**PS 24:0_18:1**

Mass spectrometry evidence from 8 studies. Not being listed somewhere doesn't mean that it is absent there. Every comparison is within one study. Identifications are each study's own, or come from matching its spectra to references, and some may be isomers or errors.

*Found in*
- ear skin (Mus musculus)	2 studies
- basal ganglia (Mus musculus)	2 studies
- cerebellum (Mus musculus)	2 studies
- hippocampus (Mus musculus)	2 studies
- hypothalamus (Mus musculus)	2 studies
- medulla (Mus musculus)	2 studies
- midbrain (Mus musculus)	2 studies
- pons (Mus musculus)	2 studies
- thalamus (Mus musculus)	2 studies
- cerebral cortex (Mus musculus)	2 studies
- olfactory bulb (Mus musculus)	2 studies
- HEK293 cells (Homo sapiens)	1 study
- HCT116 spheroids (Homo sapiens)	1 study
- HT-29 spheroids (Homo sapiens)	1 study
- MIA PaCa-2 cells (Homo sapiens)	1 study
- blood (Homo sapiens)	1 study
- skeletal muscle (Mus musculus)	1 study
- lung airways (Mus musculus)	1 study

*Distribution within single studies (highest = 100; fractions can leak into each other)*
- Mus musculus: medulla 100, pons 86, cerebellum 68, thalamus 59, down to hippocampus 4

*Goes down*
- ear skin of mice at 10 weeks of age | Spade vs wild type at 10 weeks | 1.6× (n=3)

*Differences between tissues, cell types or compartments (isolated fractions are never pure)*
- brain regions of 92-week-old wild-type C57BL/6N mice | cerebellum vs cerebral cortex | 7.2× higher (n=16)